## Txnrd1 knockout versus wild-type mouse Pfa1 fibroblasts, both depleted of glutathione with buthionine sulfoximine

Pfa1 cells are immortalized mouse fibroblasts used to study ferroptosis, an iron-dependent form of cell death driven by lipid peroxidation. Thioredoxin reductase 1 (Txnrd1) is a cytosolic selenoprotein that keeps thioredoxin reduced, and it is one of the two main thiol-reducing systems alongside glutathione. Here Txnrd1-knockout and wild-type cells were both given buthionine sulfoximine, which blocks glutathione synthesis. Liproxstatin-1, a ferroptosis inhibitor, was present throughout to keep the cells alive.

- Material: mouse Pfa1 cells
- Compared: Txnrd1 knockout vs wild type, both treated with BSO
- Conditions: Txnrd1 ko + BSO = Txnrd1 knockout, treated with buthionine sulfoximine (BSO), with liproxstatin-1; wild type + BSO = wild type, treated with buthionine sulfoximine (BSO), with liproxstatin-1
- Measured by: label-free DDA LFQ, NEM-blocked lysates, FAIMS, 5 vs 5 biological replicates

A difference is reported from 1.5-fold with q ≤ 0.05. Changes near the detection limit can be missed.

Of 4317 proteins compared, none was higher and 2 lower in “Txnrd1 ko + BSO” than in “wild type + BSO”.

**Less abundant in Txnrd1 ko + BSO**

| gene | accession | protein | factor |
| --- | --- | --- | --- |
| Col1a1 | P11087 | Collagen alpha-1(I) chain | 8.3x |

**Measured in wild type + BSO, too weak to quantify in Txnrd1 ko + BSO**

| gene | accession | name | replicates detected |
| --- | --- | --- | --- |
| Txnrd1 | Q9JMH6 | Thioredoxin reductase 1, cytoplasmic | 5/5 |

Thioredoxin reductase 1 was not detected in the knockout cells, which confirms the gene deletion. Collagen alpha-1(I) was also lower. That collagen difference may reflect the separate history of the knockout cell population rather than loss of the enzyme itself.